**Ashwin (MGI:2138299) in Mus musculus**

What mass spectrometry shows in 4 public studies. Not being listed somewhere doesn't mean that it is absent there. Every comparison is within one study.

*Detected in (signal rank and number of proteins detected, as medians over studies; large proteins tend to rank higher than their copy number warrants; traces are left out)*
pancreatic epithelial cells	#3100 of 5400 (1 study)
hypothalamus	#3500 of 6300 (1 study)

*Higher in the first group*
24 h activation with anti-CD3/CD28 vs resting, young mice, in naive CD4+ T cells purified from spleens of mice: 2.7-fold (n=3)

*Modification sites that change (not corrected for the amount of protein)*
S189 phosphorylation (Q922M7): insulin (100 nM, 10 min) vs no insulin, in control cells, in mouse 3T3-L1 adipocytes differentiated in culture: 3.9-fold lower (n=6)
S189 phosphorylation (Q922M7): insulin (100 nM, 10 min) vs no insulin, in dexamethasone-treated cells, in mouse 3T3-L1 adipocytes differentiated in culture: 4.4-fold lower (n=4)
S189 phosphorylation (Q922M7): insulin (100 nM, 10 min) vs no insulin, in TNF-treated cells, in mouse 3T3-L1 adipocytes differentiated in culture: 2.4-fold lower (n=4)
S189 phosphorylation (Q922M7): insulin (100 nM, 10 min) vs no insulin, in MPQ-treated cells, in mouse 3T3-L1 adipocytes differentiated in culture: 3.2-fold lower (n=4); this study has 4 more such comparisons
S193 phosphorylation (Q922M7): insulin (100 nM, 10 min) vs no insulin, in control cells, in mouse 3T3-L1 adipocytes differentiated in culture: 8-fold higher (n=6)
S193 phosphorylation (Q922M7): insulin (100 nM, 10 min) vs no insulin, in dexamethasone-treated cells, in mouse 3T3-L1 adipocytes differentiated in culture: 8.1-fold higher (n=4)
S193 phosphorylation (Q922M7): insulin (100 nM, 10 min) vs no insulin, in TNF-treated cells, in mouse 3T3-L1 adipocytes differentiated in culture: 5-fold higher (n=4)
S193 phosphorylation (Q922M7): insulin (100 nM, 10 min) vs no insulin, in MPQ-treated cells, in mouse 3T3-L1 adipocytes differentiated in culture: 8.8-fold higher (n=4); this study has 2 more such comparisons